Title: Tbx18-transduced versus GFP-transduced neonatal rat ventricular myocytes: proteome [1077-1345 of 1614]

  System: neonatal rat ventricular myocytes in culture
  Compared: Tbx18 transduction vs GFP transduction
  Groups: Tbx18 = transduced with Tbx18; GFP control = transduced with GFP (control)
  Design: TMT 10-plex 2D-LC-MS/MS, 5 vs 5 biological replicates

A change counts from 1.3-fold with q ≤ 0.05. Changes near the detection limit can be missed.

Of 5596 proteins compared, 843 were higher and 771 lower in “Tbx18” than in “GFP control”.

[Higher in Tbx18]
  Fam171a1 [1.4×, 5/5 agree]
  Wdhd1 [1.4×, 5/5 agree]
  Pycr1 [1.4×, 5/5 agree]
  Col4a1 [1.4×, 5/5 agree]
  Armc9 [1.4×, 5/5 agree]
  Utp15 [1.4×, 5/5 agree]
  Heatr1 [1.4×, 5/5 agree]
  Fkbp5 [1.4×, 5/5 agree]
  Creld2 [1.4×, 5/5 agree]
  Crtap [1.4×, 5/5 agree]
  Rrp12 [1.4×, 5/5 agree]
  Fut11 [1.4×, 5/5 agree]
  Tbl1xr1 [1.4×, 5/5 agree]
  Capn6 [1.4×, 5/5 agree]
  Utp18 [1.4×, 5/5 agree]
  Trim26 [1.4×, 5/5 agree]
  Myh10 [1.4×, 5/5 agree]
  Mrto4 [1.4×, 5/5 agree]
  Gstt1 [1.4×, 5/5 agree]
  Ppp1r13l [1.4×, 5/5 agree]
  Mtap [1.4×, 5/5 agree]
  Prmt3 [1.4×, 5/5 agree]
  Armcx2 [1.4×, 5/5 agree]
  Parp10 [1.4×, 5/5 agree]
  Cnot8 [1.4×, 5/5 agree]
  Casc4 [1.4×, 5/5 agree]
  Impdh2 [1.4×, 5/5 agree]
  Aamp [1.4×, 5/5 agree]
  Mkl1 [1.4×, 5/5 agree]
  Nptn [1.4×, 5/5 agree]
  Epn3 [1.4×, 5/5 agree]
  Crlf3 [1.4×, 5/5 agree]
  Ngdn [1.4×, 5/5 agree]
  Fkbp11 [1.4×, 5/5 agree]
  Basp1 [1.4×, 5/5 agree]
  Mphosph10 [1.4×, 5/5 agree]
  Lsp1 [1.4×, 5/5 agree]
  Dnajb5 [1.4×, 5/5 agree]
  Plg [1.4×, 5/5 agree]
  Nifk [1.4×, 5/5 agree]
  Coro1c [1.4×, 5/5 agree]
  Gtpbp4 [1.4×, 5/5 agree]
  Ykt6 [1.4×, 5/5 agree]
  Gnl1 [1.4×, 5/5 agree]
  Rfc3 [1.4×, 5/5 agree]
  Ocrl [1.4×, 5/5 agree]
  Colgalt1 [1.4×, 5/5 agree]
  Myo1c [1.4×, 5/5 agree]
  Mybbp1a [1.4×, 5/5 agree]
  Epb41l3 [1.4×, 5/5 agree]
  Slc3a2 [1.4×, 5/5 agree]
  Diaph2 [1.4×, 5/5 agree]
  Cttnbp2nl [1.4×, 5/5 agree]
  Rfc4 [1.4×, 5/5 agree]
  Emg1 [1.4×, 5/5 agree]
  Hspbp1 [1.4×, 5/5 agree]
  Acly [1.4×, 5/5 agree]
  Gmds [1.4×, 5/5 agree]
  Alg5 [1.4×, 5/5 agree]
  Rapgef2 [1.4×, 5/5 agree]
  Hdac1 [1.4×, 5/5 agree]
  Rida [1.4×, 5/5 agree]
  Riok2 [1.4×, 5/5 agree]
  Rpl22l1 [1.4×, 5/5 agree]
  Mdk [1.4×, 5/5 agree]
  Srm [1.4×, 5/5 agree]
  Tmx3 [1.4×, 5/5 agree]
  Myo9a [1.4×, 5/5 agree]
  Arf4 [1.4×, 5/5 agree]
  Exoc6b [1.4×, 5/5 agree]
  Pdia4 [1.4×, 5/5 agree]
  Gnpnat1 [1.4×, 5/5 agree]
  Aldh18a1 [1.4×, 5/5 agree]
  Bms1 [1.4×, 5/5 agree]
  Msto1 [1.4×, 5/5 agree]
  Prkcdbp [1.4×, 5/5 agree]
  Abi1 [1.4×, 5/5 agree]
  Myo1b [1.4×, 5/5 agree]
  Ebna1bp2 [1.4×, 5/5 agree]
  Ddx31 [1.4×, 5/5 agree]
  Tdrd7 [1.4×, 5/5 agree]
  Nsun2 [1.4×, 5/5 agree]
  Nipsnap1 [1.4×, 5/5 agree]
  Tns3 [1.4×, 5/5 agree]
  Qsox2 [1.4×, 5/5 agree]
  Hacd3 [1.4×, 5/5 agree]
  Ethe1 [1.4×, 5/5 agree]
  Asap1 [1.4×, 5/5 agree]
  Dlgap4 [1.4×, 5/5 agree]
  Nat10 [1.4×, 5/5 agree]
  Nt5dc2 [1.4×, 5/5 agree]
  Rfc2 [1.4×, 5/5 agree]
  Dhx37 [1.4×, 5/5 agree]
  Sfxn3 [1.4×, 5/5 agree]
  Rbms3 [1.4×, 5/5 agree]
  Dnph1 [1.4×, 5/5 agree]
  Cyfip1 [1.4×, 5/5 agree]
  Inpp5f [1.4×, 5/5 agree]
  Trim25 [1.4×, 5/5 agree]
  Glt8d1 [1.4×, 5/5 agree]
  Csk [1.4×, 5/5 agree]
  Golim4 [1.4×, 5/5 agree]
  Gnl3 [1.4×, 5/5 agree]
  Spats2 [1.4×, 5/5 agree]
  Asns [1.4×, 5/5 agree]
  Tbcb [1.4×, 5/5 agree]
  Hpf1 [1.4×, 5/5 agree]
  Fzd2 [1.4×, 5/5 agree]
  Nol11 [1.4×, 5/5 agree]
  Ipo4 [1.4×, 5/5 agree]
  Ripk2 [1.4×, 5/5 agree]
  LOC619574 [1.4×, 5/5 agree]
  Bzw1 [1.4×, 5/5 agree]
  Qtrt2 [1.4×, 5/5 agree]
  Irak1 [1.4×, 5/5 agree]
  Grb10 [1.4×, 5/5 agree]
  Utp20 [1.4×, 5/5 agree]
  Ptk7 [1.4×, 5/5 agree]
  Tdrkh [1.4×, 5/5 agree]
  Lmna [1.4×, 5/5 agree]
  Prkcsh [1.4×, 5/5 agree]
  Snx4 [1.4×, 5/5 agree]
  Anpep [1.4×, 5/5 agree]
  Casp7 [1.4×, 5/5 agree]
  Adprh [1.4×, 5/5 agree]
  Ssrp1 [1.4×, 5/5 agree]
  Frmd8 [1.4×, 5/5 agree]
  Tle3 [1.4×, 5/5 agree]
  Cp [1.4×, 5/5 agree]
  Wasf2 [1.4×, 5/5 agree]
  Ube2j1 [1.4×, 5/5 agree]
  Dnmt1 [1.4×, 5/5 agree]
  Coro1b [1.4×, 5/5 agree]
  Gemin5 [1.4×, 5/5 agree]
  Tmem263 [1.4×, 5/5 agree]

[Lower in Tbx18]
  Myh13 [1.4×, 5/5 agree]
  Ncoa1 [1.4×, 5/5 agree]
  Ptrh2 [1.4×, 5/5 agree]
  Bola1 [1.4×, 5/5 agree]
  Isca1 [1.4×, 5/5 agree]
  Sema4b [1.4×, 5/5 agree]
  LOC686087 [1.4×, 5/5 agree]
  Oxsm [1.4×, 5/5 agree]
  RGD1565784 [1.4×, 5/5 agree]
  Mrps5 [1.4×, 5/5 agree]
  Ppp2r2a [1.4×, 5/5 agree]
  Homer1 [1.4×, 5/5 agree]
  Kyat1 [1.4×, 5/5 agree]
  S100a4 [1.4×, 5/5 agree]
  Ndufa10 [1.4×, 5/5 agree]
  Mrpl37 [1.4×, 5/5 agree]
  RGD1566320 [1.4×, 5/5 agree]
  Slc25a5 [1.4×, 5/5 agree]
  Hsd17b10 [1.4×, 5/5 agree]
  Tmem65 [1.4×, 5/5 agree]
  Slc25a19 [1.4×, 5/5 agree]
  Bcl2l13 [1.4×, 5/5 agree]
  Gsr [1.4×, 5/5 agree]
  Mrpl53 [1.4×, 5/5 agree]
  Mtfr1l [1.4×, 5/5 agree]
  Tmx2 [1.4×, 5/5 agree]
  Mvp [1.4×, 5/5 agree]
  Mettl22 [1.4×, 5/5 agree]
  Fam49b [1.4×, 5/5 agree]
  Lama2 [1.4×, 5/5 agree]
  Atp5j [1.4×, 5/5 agree]
  Mrpl39 [1.4×, 5/5 agree]
  Tomm5 [1.4×, 5/5 agree]
  Pfkm [1.4×, 5/5 agree]
  Hprt1 [1.4×, 5/5 agree]
  Synj2bp [1.4×, 5/5 agree]
  Chchd7 [1.4×, 5/5 agree]
  Them4 [1.4×, 5/5 agree]
  Rell1 [1.4×, 5/5 agree]
  Cox15 [1.4×, 5/5 agree]
  Hdhd2 [1.4×, 5/5 agree]
  Hsdl2 [1.4×, 5/5 agree]
  Mlycd [1.4×, 5/5 agree]
  Auh [1.4×, 5/5 agree]
  Lrrc39 [1.4×, 5/5 agree]
  Gga3 [1.4×, 5/5 agree]
  Naxe [1.4×, 5/5 agree]
  Ndufa8 [1.4×, 5/5 agree]
  Timm50 [1.4×, 5/5 agree]
  Ndufb4 [1.4×, 5/5 agree]
  Mtus2 [1.4×, 5/5 agree]
  Rdh13 [1.4×, 5/5 agree]
  Mapkapk2 [1.4×, 5/5 agree]
  110189667 (ATP synthase F0 subunit 8 (mitochondrion)) [1.4×, 5/5 agree]
  Isca2 [1.4×, 5/5 agree]
  Coq2 [1.4×, 5/5 agree]
  Lgmn [1.4×, 5/5 agree]
  Txnrd2 [1.4×, 5/5 agree]
  Timp3 [1.4×, 5/5 agree]
  Gstm2 [1.4×, 5/5 agree]
  Mrpl3 [1.4×, 5/5 agree]
  Idh2 [1.4×, 5/5 agree]
  LOC684270 [1.3×, 5/5 agree]
  Gbas [1.3×, 5/5 agree]
  ND5 [1.3×, 5/5 agree]
  Daam1 [1.3×, 5/5 agree]
  Stx12 [1.3×, 5/5 agree]
  Mrpl28 [1.3×, 5/5 agree]
  Naa38 [1.3×, 5/5 agree]
  Grhpr [1.3×, 5/5 agree]
  Sfrp1 [1.3×, 5/5 agree]
  Upp1 [1.3×, 5/5 agree]
  Ubac1 [1.3×, 5/5 agree]
  Nutf2 [1.3×, 5/5 agree]
  Idh3g [1.3×, 5/5 agree]
  Pdk2 [1.3×, 5/5 agree]
  Gas6 [1.3×, 5/5 agree]
  Cox5a [1.3×, 5/5 agree]
  Cpd [1.3×, 5/5 agree]
  Golga4 [1.3×, 5/5 agree]
  Txnrd1 [1.3×, 5/5 agree]
  Slc25a12 [1.3×, 5/5 agree]
  Ndufb5 [1.3×, 5/5 agree]
  Cab39l [1.3×, 5/5 agree]
  Rtn4ip1 [1.3×, 5/5 agree]
  293346158 (mitochondrial import inner membrane translocase subunit Tim23-like) [1.3×, 5/5 agree]
  Pdf [1.3×, 5/5 agree]
  Mrps26 [1.3×, 5/5 agree]
  Pcm1 [1.3×, 5/5 agree]
  Tmem177 [1.3×, 5/5 agree]
  Crybg3 [1.3×, 5/5 agree]
  Pcdh7 [1.3×, 5/5 agree]
  Ndufa5 [1.3×, 5/5 agree]
  Acad8 [1.3×, 5/5 agree]
  Slmap [1.3×, 5/5 agree]
  Clu [1.3×, 5/5 agree]
  Guk1 [1.3×, 5/5 agree]
  Sorbs1 [1.3×, 5/5 agree]
  Mrpl19 [1.3×, 5/5 agree]
  Yjefn3 [1.3×, 5/5 agree]
  Hibadh [1.3×, 5/5 agree]
  Mrps12 [1.3×, 5/5 agree]
  Sync [1.3×, 5/5 agree]
  Dnajb6 [1.3×, 5/5 agree]
  Prkar2b [1.3×, 5/5 agree]
  Klc4 [1.3×, 5/5 agree]
  Sdhc [1.3×, 5/5 agree]
  Mtch2 [1.3×, 5/5 agree]
  Safb [1.3×, 5/5 agree]
  Tom1 [1.3×, 5/5 agree]
  Micall1 [1.3×, 5/5 agree]
  Mrps18a [1.3×, 5/5 agree]
  Crat [1.3×, 5/5 agree]
  Dnaja3 [1.3×, 5/5 agree]
  Lias [1.3×, 5/5 agree]
  Fundc2 [1.3×, 5/5 agree]
  Zkscan3 [1.3×, 5/5 agree]
  Lysmd1 [1.3×, 5/5 agree]
  Gigyf1 [1.3×, 5/5 agree]
  Blvrb [1.3×, 5/5 agree]
  Napepld [1.3×, 5/5 agree]
  Cox6c [1.3×, 5/5 agree]
  Slc9a1 [1.3×, 5/5 agree]
  Pptc7 [1.3×, 5/5 agree]
  Mcts1 [1.3×, 5/5 agree]
  Sod1 [1.3×, 5/5 agree]
  Oxr1 [1.3×, 5/5 agree]
  Lamb2 [1.3×, 5/5 agree]
  Osgepl1 [1.3×, 5/5 agree]
  Phpt1 [1.3×, 5/5 agree]
  Gpc1 [1.3×, 5/5 agree]
  Cyth1 [1.3×, 5/5 agree]
  Atp5a1 [1.3×, 5/5 agree]
  Mdp1 [1.3×, 5/5 agree]